# Proteins in the culture supernatant of Aeromonas bestiarum grown on glucose [1-266 of 799]

Aeromonas bestiarum DSM 13956 was grown in M9 minimal medium with glucose, and at the growth plateau the culture was centrifuged to remove cells. Proteins in the cell-free supernatant were precipitated, digested and measured by label-free shotgun proteomics. Such supernatants contain truly secreted proteins but also proteins released from lysed cells.

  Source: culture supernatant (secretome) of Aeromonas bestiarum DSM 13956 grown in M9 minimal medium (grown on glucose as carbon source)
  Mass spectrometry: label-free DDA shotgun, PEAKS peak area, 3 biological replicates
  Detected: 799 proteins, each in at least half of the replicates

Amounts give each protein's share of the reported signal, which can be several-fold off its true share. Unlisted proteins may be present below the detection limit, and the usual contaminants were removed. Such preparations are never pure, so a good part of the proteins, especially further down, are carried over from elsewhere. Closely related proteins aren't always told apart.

rank	gene name	description	abundance (%)	seen in
1	tuf	Elongation factor Tu	6.8	3/3
2	gap	Glyceraldehyde-3-phosphate dehydrogenase	4.7	3/3
3	CK910_14640	Aldehyde-alcohol dehydrogenase	4.3	3/3
4	groL	Chaperonin GroEL	2.8	3/3
5	CK910_13005	Porin	2.4	3/3
6	eno	Enolase	2.4	3/3
7	CK910_21910	Porin OmpA	2.3	3/3
8	metQ	Lipoprotein	2.1	3/3
9	CK910_20415	Hemolysin	1.8	3/3
10	CK910_01070	Fructose-bisphosphate aldolase	1.6	3/3
11	pflB	Formate acetyltransferase	1.6	3/3
12	glnA	Glutamine synthetase	1.4	3/3
13	fusA	Elongation factor G	1.4	3/3
14	CK910_01180	Glutamine ABC transporter substrate-binding protein	1.3	3/3
15	CK910_14655	Oligopeptide ABC transporter substrate-binding protein OppA	1.3	3/3
16	pgk	Phosphoglycerate kinase	1.3	3/3
17	CK910_21905	Porin OmpA	1.3	3/3
18	dnaK	Chaperone protein DnaK	1.2	3/3
19	CK910_19205	Alkyl hydroperoxide reductase C	1.1	3/3
20	CK910_05865	Putrescine-binding periplasmic protein	1	3/3
21	CK910_02445	Type 1 fimbrial protein	1	3/3
22	CK910_02845	Aerolysin family beta-barrel pore-forming toxin	1	3/3
23	lamB	Maltoporin	1	3/3
24	ilvC	Ketol-acid reductoisomerase (NADP(+))	0.88	3/3
25	CK910_20860	Isocitrate dehydrogenase	0.84	3/3
26	argG	Argininosuccinate synthase	0.78	3/3
27	htpG	Chaperone protein HtpG	0.77	3/3
28	glyA	Serine hydroxymethyltransferase	0.76	3/3
29	CK910_18810	30S ribosomal protein S1	0.76	3/3
30	CK910_01725	Arginine ABC transporter substrate-binding protein	0.75	3/3
31	cysK	Cysteine synthase	0.74	3/3
32	CK910_20405	Alkyl hydroperoxide reductase C	0.67	3/3
33	rpsC	30S ribosomal protein S3	0.64	3/3
34	rplE	50S ribosomal protein L5	0.63	3/3
35	CK910_19600	Maltodextrin-binding protein	0.62	3/3
36	rplB	50S ribosomal protein L2	0.61	3/3
37	tsf	Elongation factor Ts	0.59	3/3
38	CK910_14985	Type VI secretion system tube protein Hcp	0.58	3/3
39	CK910_05095	Leucine ABC transporter subunit substrate-binding protein LivK	0.54	3/3
40	mdh	Malate dehydrogenase	0.51	3/3
41	CK910_13645	Peptidase M35	0.5	3/3
42	atpD	ATP synthase subunit beta	0.49	3/3
43	rpoA	DNA-directed RNA polymerase subunit alpha	0.49	3/3
44	CK910_06940	Outer membrane protein OmpW	0.48	3/3
45	atpA	ATP synthase subunit alpha	0.48	3/3
46	groES	Co-chaperonin GroES	0.47	3/3
47	clpB	Chaperone protein ClpB	0.47	3/3
48	rpoC	DNA-directed RNA polymerase subunit beta'	0.46	3/3
49	acnB	Aconitate hydratase B	0.42	3/3
50	ilvE	Branched-chain-amino-acid aminotransferase	0.39	3/3
51	rplL	50S ribosomal protein L7/L12	0.38	3/3
52	rpoB	DNA-directed RNA polymerase subunit beta	0.38	3/3
53	CK910_11825	Phosphoenolpyruvate-protein phosphotransferase	0.37	3/3
54	pnp	Polyribonucleotide nucleotidyltransferase	0.36	3/3
55	CK910_21010	Uncharacterized protein	0.36	3/3
56	ppc	Phosphoenolpyruvate carboxylase	0.35	3/3
57	CK910_15860	PrkA family serine protein kinase	0.34	3/3
58	gpmI	2 3-bisphosphoglycerate-independent phosphoglycerate mutase	0.34	3/3
59	rplA	50S ribosomal protein L1	0.34	3/3
60	CK910_13565	2-oxoglutarate reductase	0.33	3/3
61	rpsG	30S ribosomal protein S7	0.32	3/3
62	rplD	50S ribosomal protein L4	0.32	3/3
63	tpiA	Triosephosphate isomerase	0.31	3/3
64	CK910_11820	PTS glucose transporter subunit IIA	0.31	3/3
65	rpsF	30S ribosomal protein S6	0.31	3/3
66	aceE	Pyruvate dehydrogenase E1 component	0.31	3/3
67	asnB	Asparagine synthase B	0.31	3/3
68	CK910_21055	Superoxide dismutase	0.3	3/3
69	CK910_01345	Alkylhydroperoxidase	0.3	3/3
70	CK910_18075	Phospho-2-dehydro-3-deoxyheptonate aldolase	0.29	3/3
71	CK910_01960	N-acetylglucosamine-binding protein GbpA	0.29	3/3
72	CK910_06510	Dihydroxyacetone kinase subunit DhaK	0.28	3/3
73	rpsD	30S ribosomal protein S4	0.28	3/3
74	lpdA	Dihydrolipoyl dehydrogenase	0.27	3/3
75	CK910_11760	Pyruvate kinase	0.26	3/3
76	rpsB	30S ribosomal protein S2	0.26	3/3
77	gltA	Citrate synthase	0.26	3/3
78	rpsJ	30S ribosomal protein S10	0.25	3/3
79	rpsK	30S ribosomal protein S11	0.25	3/3
80	rplI	50S ribosomal protein L9	0.25	3/3
81	rplK	50S ribosomal protein L11	0.24	3/3
82	CK910_10975	Fumarate reductase flavoprotein subunit	0.24	3/3
83	gldA	Glycerol dehydrogenase	0.24	3/3
84	CK910_06160	NAD(P) transhydrogenase subunit alpha	0.23	3/3
85	tkt	Transketolase	0.23	3/3
86	CK910_05050	Lipase	0.23	3/3
87	aspA	Aspartate ammonia-lyase	0.23	3/3
88	gcvP	Glycine dehydrogenase (decarboxylating)	0.23	3/3
89	CK910_22695	Acetolactate synthase AlsS	0.23	3/3
90	CK910_15525	Dihydrolipoyllysine-residue succinyltransferase component of 2-oxoglutarate dehydrogenase complex	0.23	3/3
91	carB	Carbamoyl-phosphate synthase large chain	0.22	3/3
92	raiA	Ribosomal subunit interface protein	0.22	3/3
93	CK910_03940	BMP family ABC transporter substrate-binding protein	0.21	3/3
94	purA	Adenylosuccinate synthetase	0.21	3/3
95	rplP	50S ribosomal protein L16	0.21	3/3
96	rplM	50S ribosomal protein L13	0.21	3/3
97	CK910_00525	Phosphate acetyltransferase	0.2	3/3
98	CK910_19510	ABC transporter substrate-binding protein	0.2	3/3
99	rplX	50S ribosomal protein L24	0.2	3/3
100	prs	Ribose-phosphate pyrophosphokinase	0.2	3/3
101	rpsS	30S ribosomal protein S19	0.2	3/3
102	rplQ	50S ribosomal protein L17	0.19	3/3
103	CK910_00540	Acetolactate synthase	0.19	3/3
104	acpP	Acyl carrier protein	0.19	3/3
105	rpsH	30S ribosomal protein S8	0.19	3/3
106	rplJ	50S ribosomal protein L10	0.18	3/3
107	CK910_00080	Glycoside hydrolase	0.18	3/3
108	rplY	50S ribosomal protein L25	0.18	3/3
109	CK910_18900	RNA-binding protein	0.18	3/3
110	rpsP	30S ribosomal protein S16	0.18	3/3
111	rpsL	30S ribosomal protein S12	0.17	3/3
112	CK910_15510	Succinate dehydrogenase flavoprotein subunit	0.16	3/3
113	rplU	50S ribosomal protein L21	0.16	3/3
114	CK910_13715	Channel protein TolC	0.15	3/3
115	rplN	50S ribosomal protein L14	0.15	3/3
116	rplC	50S ribosomal protein L3	0.15	3/3
117	CK910_12075	DNA-binding protein	0.15	3/3
118	tig	Trigger factor	0.15	3/3
119	rplV	50S ribosomal protein L22	0.15	3/3
120	CK910_13695	Glutamate synthase large subunit	0.15	3/3
121	CK910_12605	Cold-shock protein	0.15	3/3
122	CK910_12840	Isocitrase	0.15	3/3
123	argS	Arginine--tRNA ligase	0.14	3/3
124	btuB	Vitamin B12 transporter BtuB	0.14	3/3
125	CK910_19335	Flagellar hook-associated protein 2	0.14	3/3
126	asd	Aspartate-semialdehyde dehydrogenase	0.14	3/3
127	rplS	50S ribosomal protein L19	0.14	3/3
128	ilvD	Dihydroxy-acid dehydratase	0.14	3/3
129	rplO	50S ribosomal protein L15	0.14	3/3
130	glpK	Glycerol kinase	0.14	3/3
131	CK910_15020	Type VI secretion system contractile sheath large subunit	0.14	3/3
132	glgC	Glucose-1-phosphate adenylyltransferase	0.14	3/3
133	rpsM	30S ribosomal protein S13	0.13	3/3
134	serC	Phosphoserine aminotransferase	0.13	3/3
135	CK910_02045	Ornithine carbamoyltransferase	0.13	3/3
136	CK910_13015	Aminotransferase	0.13	3/3
137	sucC	Succinate--CoA ligase	0.13	3/3
138	argF	Ornithine carbamoyltransferase	0.13	3/3
139	CK910_19665	Phospho-2-dehydro-3-deoxyheptonate aldolase	0.13	3/3
140	dapA	4-hydroxy-tetrahydrodipicolinate synthase	0.13	3/3
141	argB	Acetylglutamate kinase	0.13	3/3
142	aceF	Acetyltransferase component of pyruvate dehydrogenase complex	0.13	3/3
143	CK910_15015	Type VI secretion system contractile sheath small subunit	0.13	3/3
144	acs	Acetyl-coenzyme A synthetase	0.12	3/3
145	rpsR	30S ribosomal protein S18	0.12	3/3
146	CK910_17905	DNA-binding protein HU-beta	0.12	3/3
147	tolB	Tol-Pal system protein TolB	0.12	3/3
148	CK910_09630	Zn-dependent exopeptidase M28	0.12	3/3
149	sucD	Succinate--CoA ligase	0.12	3/3
150	CK910_23180	Autotransporter	0.12	3/3
151	serS	Serine--tRNA ligase	0.12	3/3
152	CK910_09955	Universal stress protein	0.12	3/3
153	CK910_22470		0.12	3/3
154	atpG	ATP synthase gamma chain	0.11	3/3
155	pfkA	ATP-dependent 6-phosphofructokinase	0.11	3/3
156	rpsE	30S ribosomal protein S5	0.11	3/3
157	CK910_12930	Amino acid ABC transporter substrate-binding protein	0.11	3/3
158	CK910_16640	GlyGly-CTERM sorting domain-containing protein	0.11	3/3
159	lysS	Lysine--tRNA ligase	0.11	3/3
160	secB	Protein-export protein SecB	0.11	3/3
161	CK910_11335	Autonomous glycyl radical cofactor GrcA	0.11	2/3
162	luxS	S-ribosylhomocysteine lyase	0.11	3/3
163	rplF	50S ribosomal protein L6	0.11	3/3
164	pal	Peptidoglycan-associated protein	0.1	3/3
165	metE	5-methyltetrahydropteroyltriglutamate--homocysteine methyltransferase	0.1	3/3
166	CK910_10970	Fumarate reductase iron-sulfur subunit	0.1	3/3
167	rpsI	30S ribosomal protein S9	0.1	3/3
168	CK910_11935	Bifunctional aspartokinase/homoserine dehydrogenase	0.1	3/3
169	aspS	Aspartate--tRNA ligase	0.099	3/3
170	carA	Carbamoyl-phosphate synthase small chain	0.099	3/3
171	CK910_23115	DNA starvation/stationary phase protection protein	0.098	3/3
172	fadB	Fatty acid oxidation complex subunit alpha	0.098	3/3
173	CK910_08680	DNA-binding protein HU-alpha	0.095	3/3
174	metK	S-adenosylmethionine synthase	0.095	3/3
175	CK910_14850	Aspartokinase	0.094	3/3
176	asnS	Asparagine--tRNA ligase	0.094	3/3
177	pyk	Pyruvate kinase	0.094	3/3
178	azu	Azurin	0.093	3/3
179	rne	Ribonuclease E	0.091	3/3
180	CK910_11735	NAD-dependent malic enzyme	0.09	3/3
181	CK910_05105	6-phospho-alpha-glucosidase	0.089	3/3
182	CK910_15480	Beta-ketoacyl-[acyl-carrier-protein] synthase I	0.089	3/3
183	CK910_15040	Type VI secretion system-associated FHA domain protein TagH	0.089	3/3
184	CK910_05020	Thioredoxin	0.088	3/3
185	infB	Translation initiation factor IF-2	0.085	3/3
186	ppa	Inorganic pyrophosphatase	0.085	3/3
187	dapD	2 3 4 5-tetrahydropyridine-2 6-dicarboxylate N-succinyltransferase	0.085	3/3
188	CK910_09270	Uncharacterized protein	0.084	3/3
189	ackA	Acetate kinase	0.084	3/3
190	purC	Phosphoribosylaminoimidazole-succinocarboxamide synthase	0.083	3/3
191	rpsT	30S ribosomal protein S20	0.083	3/3
192	mreB	Cell shape-determining protein MreB	0.083	3/3
193	CK910_23530	Peptidyl-prolyl cis-trans isomerase	0.082	3/3
194	CK910_20285	Phosphoglucomutase (alpha-D-glucose-1 6-bisphosphate-dependent)	0.081	3/3
195	CK910_07165	Periplasmic serine endoprotease DegP-like	0.081	3/3
196	argD	Acetylornithine aminotransferase	0.08	3/3
197	CK910_16680	Phosphohistidine phosphatase	0.079	3/3
198	upp	Uracil phosphoribosyltransferase	0.078	3/3
199	speA	Biosynthetic arginine decarboxylase	0.078	3/3
200	arnA	Bifunctional polymyxin resistance protein ArnA	0.078	3/3
201	CK910_09785	Cold-shock protein	0.078	3/3
202	CK910_22675	Uncharacterized protein	0.077	3/3
203	CK910_19345	Flagellin	0.077	3/3
204	rplT	50S ribosomal protein L20	0.077	3/3
205	CK910_11830	HPr family phosphocarrier protein	0.077	3/3
206	rnr	Ribonuclease R	0.076	3/3
207	CK910_13760	Phosphoenolpyruvate synthase	0.075	3/3
208	CK910_16605	Glutamate dehydrogenase	0.075	3/3
209	CK910_11945	Threonine synthase	0.074	3/3
210	purD	Phosphoribosylamine--glycine ligase	0.073	3/3
211	rpsN	30S ribosomal protein S14	0.072	3/3
212	arcA	Arginine deiminase	0.072	3/3
213	gyrB	DNA gyrase subunit B	0.072	3/3
214	CK910_10865	Nitroreductase	0.071	3/3
215	CK910_15520	Oxoglutarate dehydrogenase (succinyl-transferring)	0.071	3/3
216	CK910_04410	Universal stress protein	0.071	3/3
217	rpmE	50S ribosomal protein L31	0.07	3/3
218	typA	50S ribosomal subunit assembly factor BipA	0.07	3/3
219	rpsU	30S ribosomal protein S21	0.069	3/3
220	CK910_06965	DUF3103 domain-containing protein	0.069	3/3
221	clpV	Type VI secretion system ATPase TssH	0.069	3/3
222	CK910_07940	Outer membrane channel protein TolC	0.068	3/3
223	accC	Biotin carboxylase	0.068	3/3
224	CK910_02505	O-acetylhomoserine aminocarboxypropyltransferase	0.067	3/3
225	secA	Protein translocase subunit SecA	0.066	3/3
226	efp	Elongation factor P	0.066	3/3
227	rplR	50S ribosomal protein L18	0.066	3/3
228	gcvT	Aminomethyltransferase	0.065	3/3
229	CK910_07205	Stringent starvation protein A	0.065	3/3
230	lpp	Major outer membrane lipoprotein Lpp	0.065	3/3
231	nqrA	Na(+)-translocating NADH-quinone reductase subunit A	0.064	3/3
232	adk	Adenylate kinase	0.063	3/3
233	rho	Transcription termination factor Rho	0.062	3/3
234	CK910_13690	Glutamate synthase small subunit	0.061	3/3
235	CK910_18125	TonB-dependent receptor	0.061	3/3
236	rplW	50S ribosomal protein L23	0.061	3/3
237	ilvA	L-threonine dehydratase	0.061	3/3
238	CK910_05500	Thiol:disulfide interchange protein	0.06	3/3
239	CK910_01885	Aromatic amino acid aminotransferase	0.059	3/3
240	lon	Lon protease	0.059	3/3
241	CK910_12995	DUF2057 domain-containing protein	0.058	3/3
242	prpD	2-methylcitrate dehydratase	0.058	3/3
243	rpmD	50S ribosomal protein L30	0.058	3/3
244	CK910_06765	RNA chaperone/antiterminator CspA	0.058	3/3
245	CK910_22030	Peptidyl-prolyl cis-trans isomerase	0.058	3/3
246	pyrG	CTP synthase	0.058	3/3
247	leuC	3-isopropylmalate dehydratase large subunit	0.057	3/3
248	CK910_15890	Fumarate hydratase class I	0.057	3/3
249	rpmA	50S ribosomal protein L27	0.057	3/3
250	trpB	Tryptophan synthase beta chain	0.056	3/3
251	rpsQ	30S ribosomal protein S17	0.056	3/3
252	CK910_23515	Peptidyl-prolyl cis-trans isomerase	0.056	3/3
253	clpP	ATP-dependent Clp protease proteolytic subunit	0.056	3/3
254	nusG	Transcription termination/antitermination protein NusG	0.055	3/3
255	hisG	ATP phosphoribosyltransferase	0.055	3/3
256	minD	Cell division inhibitor MinD	0.055	3/3
257	atpF	ATP synthase subunit b	0.055	3/3
258	ileS	Isoleucine--tRNA ligase	0.055	3/3
259	alaS	Alanine--tRNA ligase	0.054	3/3
260	CK910_10585	Dipeptidase PepE	0.053	3/3
261	purH	Bifunctional purine biosynthesis protein PurH	0.053	3/3
262	leuS	Leucine--tRNA ligase	0.053	3/3
263	pheS	Phenylalanine--tRNA ligase alpha subunit	0.052	3/3
264	purE	N5-carboxyaminoimidazole ribonucleotide mutase	0.051	3/3
265	ribB	3 4-dihydroxy-2-butanone 4-phosphate synthase	0.051	3/3
266	ndk	Nucleoside diphosphate kinase	0.051	3/3

Abundant cytoplasmic proteins such as elongation factor Tu, glyceraldehyde-3-phosphate dehydrogenase and GroEL dominate the top, so much of the content reflects cell lysis or release of membrane material rather than secretion alone. Genuinely extracellular proteins include a hemolysin, an aerolysin-family pore-forming toxin, a type 1 fimbrial protein, a type VI secretion tube protein Hcp and an M35 peptidase.